Staphylococcus aureus SAUSA300_1036 (RNA methyltransferase, TrmH family)

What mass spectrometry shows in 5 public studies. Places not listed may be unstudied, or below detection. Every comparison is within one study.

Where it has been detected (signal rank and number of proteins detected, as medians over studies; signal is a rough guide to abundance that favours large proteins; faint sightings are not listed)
* cultured cells; no. 780 of 1500 (5 studies, 600 to 860)

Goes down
* Staphylococcus aureus USA300 Lac (JE2) cells | 6 µM L15 (5 h) vs DMSO | 1.6× (n=4)
* secreted proteins from Staphylococcus aureus USA300 LAC cultures grown in TSB | 6 h vs 3 h of growth | 1.6× (n=4)